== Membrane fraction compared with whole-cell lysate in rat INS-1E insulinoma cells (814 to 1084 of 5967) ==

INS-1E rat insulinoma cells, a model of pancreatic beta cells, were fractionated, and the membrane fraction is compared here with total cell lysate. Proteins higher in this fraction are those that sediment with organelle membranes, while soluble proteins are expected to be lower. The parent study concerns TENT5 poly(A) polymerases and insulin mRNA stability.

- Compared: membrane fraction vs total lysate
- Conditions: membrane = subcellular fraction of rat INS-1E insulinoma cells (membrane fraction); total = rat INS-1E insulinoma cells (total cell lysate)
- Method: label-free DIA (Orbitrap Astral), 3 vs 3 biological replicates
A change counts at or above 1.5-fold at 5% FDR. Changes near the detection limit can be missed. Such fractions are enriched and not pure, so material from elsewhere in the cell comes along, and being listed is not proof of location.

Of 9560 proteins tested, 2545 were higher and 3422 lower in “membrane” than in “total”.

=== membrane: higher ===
- Cox10	2.5-fold
- Atp13a1	2.5-fold
- Acot8	2.5-fold
- Zbed5	2.5-fold
- Taf3	2.5-fold
- Abcc10	2.5-fold
- Dpy19l1	2.5-fold
- Bptf	2.5-fold
- Trmt10c	2.5-fold
- Brd4	2.5-fold
- Dkc1	2.5-fold
- Ptrh1	2.4-fold
- Clip2	2.4-fold
- Tasp1	2.4-fold
- Pigg	2.4-fold
- Tmem33	2.4-fold
- Zfp131	2.4-fold
- Ngrn	2.4-fold
- Fastkd5	2.4-fold
- Thoc6	2.4-fold
- Nsun4	2.4-fold
- Mfsd12	2.4-fold
- Znf367	2.4-fold
- Emsy	2.4-fold
- Mest	2.4-fold
- Lars2	2.4-fold
- RT1-M3-1	2.4-fold
- Arsa	2.4-fold
- Cdipt	2.4-fold
- Zdhhc17	2.4-fold
- Tmed5	2.4-fold
- Vps72	2.4-fold
- Atf6b	2.4-fold
- Asph	2.4-fold
- Fech	2.4-fold
- Mrps2	2.4-fold
- Bcl2l13	2.4-fold
- Ktn1	2.4-fold
- Hacd2	2.4-fold
- Copa	2.4-fold
- Snx25	2.4-fold
- Tmem74b	2.4-fold
- Derl2	2.4-fold
- Cycs	2.4-fold
- Rtn1	2.4-fold
- Hacd3	2.4-fold
- Acadm	2.4-fold
- Eln	2.4-fold
- Acad8	2.4-fold
- Sdhaf4	2.4-fold
- Mrpl52	2.4-fold
- Abcb7	2.4-fold
- Pigu	2.4-fold
- Hsdl1	2.4-fold
- Tmem120a	2.4-fold
- Dhcr24	2.4-fold
- Alyref	2.4-fold
- Lmtk3	2.4-fold
- Mfn2	2.4-fold
- Kif20b	2.4-fold
- Mrps11	2.4-fold
- Dnajc28	2.4-fold
- Bphl	2.4-fold
- Fndc3b	2.4-fold
- Cyp20a1	2.4-fold
- Grpel2	2.4-fold
- Fads1	2.4-fold
- Dido1	2.4-fold
- Hmgcr	2.4-fold
- Tmem184b	2.4-fold
- Nhej1	2.4-fold
- Dlst	2.4-fold
- Pigp	2.4-fold
- Casd1	2.4-fold
- Lonp2	2.4-fold
- Yipf1	2.4-fold
- Slc37a4	2.4-fold
- Mrps26	2.4-fold
- Efcab14	2.4-fold
- Rpn1	2.4-fold
- Agpat4	2.4-fold
- Herpud1	2.4-fold
- Ugcg	2.4-fold
- Fam8a1	2.4-fold
- Nfu1	2.4-fold
- Ccpg1	2.4-fold
- Recql	2.4-fold
- Dipk1b	2.4-fold
- Atl3	2.4-fold
- Gramd4	2.4-fold
- Dhrsx	2.4-fold
- Elovl1	2.4-fold
- Slc27a4	2.4-fold
- Dolk	2.4-fold
- Ogdhl	2.4-fold
- Clpx	2.4-fold
- Eral1	2.4-fold
- Piga	2.4-fold
- Vwa8	2.4-fold
- Ell2	2.4-fold
- Zbtb7a	2.4-fold
- Mrpl43	2.4-fold
- Foxp2	2.3-fold
- Ccar1	2.3-fold
- Cpt1a	2.3-fold
- Igfbp4	2.3-fold
- Golgb1	2.3-fold
- Tbc1d20	2.3-fold
- Pgap1	2.3-fold
- Dhcr7	2.3-fold
- Mto1	2.3-fold
- Phf6	2.3-fold
- Sgcb	2.3-fold
- Rars2	2.3-fold
- Fndc3a	2.3-fold
- Srpra	2.3-fold
- Tmt1a	2.3-fold
- Glud1	2.3-fold
- Rbpj	2.3-fold
- Tmem131	2.3-fold
- Rfx5	2.3-fold
- Atad5	2.3-fold
- Arfrp1	2.3-fold
- Lpcat4	2.3-fold
- Alg1	2.3-fold
- Abca3	2.3-fold
- Fbl	2.3-fold
- Timm50	2.3-fold
- Ins1	2.3-fold
- Jade2	2.3-fold
- Zdhhc6	2.3-fold
- Kdm2a	2.3-fold
- Slc25a32	2.3-fold
- Uqcc3	2.3-fold
- Dnajc14	2.3-fold

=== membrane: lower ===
- Tbcd	24-fold
- Osgep	24-fold
- Asmtl	24-fold
- Sri	24-fold
- Nudt2	24-fold
- Dstn	24-fold
- Tiprl	23-fold
- Rem2	23-fold
- Amph	23-fold
- Mapk14	23-fold
- Itpk1	23-fold
- Uap1l1	23-fold
- Ube2o	23-fold
- Pdcd6	23-fold
- Qng1	23-fold
- Pdxk	23-fold
- Rilpl2	23-fold
- Ogfr	23-fold
- Ube3d	23-fold
- Vta1	23-fold
- Dph6	22-fold
- Tcp11l1	22-fold
- Camkmt	22-fold
- Nudt14	22-fold
- Pea15	22-fold
- Ddc	22-fold
- Txn	22-fold
- Vat1l	22-fold
- Prune1	22-fold
- Tax1bp3	22-fold
- Pfdn1	22-fold
- Mat2b	22-fold
- Galk2	21-fold
- Plcxd3	21-fold
- Nrdc	21-fold
- Agl	21-fold
- Vwa5a	21-fold
- Mapk3	21-fold
- Cand2	21-fold
- Rabggtb	21-fold
- Pbld	21-fold
- Fkbp4	21-fold
- Castor2	21-fold
- Rpl7a	21-fold
- Nutf2	21-fold
- Blmh	21-fold
- Adprh	21-fold
- Glul	20-fold
- Ass1	20-fold
- Hebp2	20-fold
- Rnf114	20-fold
- Txndc17	20-fold
- Nubp2	20-fold
- Vps4b	20-fold
- Txnrd1	20-fold
- Nefl	20-fold
- Stat3	20-fold
- Memo1	20-fold
- Ppm1g	20-fold
- Rap1gds1	20-fold
- Senp1	20-fold
- Nup54	20-fold
- Gga1	20-fold
- Ttl	20-fold
- Ppat	20-fold
- Hexd	19-fold
- Cast	19-fold
- Impa1	19-fold
- Tceal6	19-fold
- Trim21	19-fold
- Anxa6	19-fold
- Rps6ka3	19-fold
- Psme1	19-fold
- Gyg1	19-fold
- Ube2d2	19-fold
- Cmbl	19-fold
- Lxn	19-fold
- Pbld2	19-fold
- Oscp1	19-fold
- Abr	19-fold
- Pter	19-fold
- Galt	19-fold
- Ola1	19-fold
- Mtap	19-fold
- Mettl2	19-fold
- Pik3ap1	19-fold
- Eea1	18-fold
- Snf8	18-fold
- Bin1	18-fold
- Uba3	18-fold
- Xpnpep1	18-fold
- Mettl26	18-fold
- Fntb	18-fold
- Pitpnc1	18-fold
- Lcp1	18-fold
- Pgp	18-fold
- Spag7	18-fold
- Ifi47	18-fold
- Ppp1r14b	18-fold
- Tars1	18-fold
- Prkcb	18-fold
- Aip	18-fold
- Atg3	18-fold
- Nxt2	18-fold
- Ppp1r3d	18-fold
- Pef1	18-fold
- Cryzl1	18-fold
- Csk	18-fold
- Chmp7	18-fold
- C1h11orf58	17-fold
- Gapvd1	17-fold
- Ppm1a	17-fold
- Hmgb1	17-fold
- Anxa11	17-fold
- Zc2hc1a	17-fold
- Tfg	17-fold
- Itpa	17-fold
- Wasl	17-fold
- Clns1a	17-fold
- Arpc5	17-fold
- Uba5	17-fold
- Fbxo30	17-fold
- Pten	17-fold
- Zyx	17-fold
- Cfdp1	17-fold
- Aagab	17-fold
- Ppp2r2d	17-fold
- Nup133	17-fold
- Pdcd6ip	17-fold
- Mapkapk2	17-fold
- Qdpr	17-fold
- Vhl	17-fold
- Nudcd3	17-fold
- Mapt	17-fold
- Mapk1	17-fold
- Ahsa2	17-fold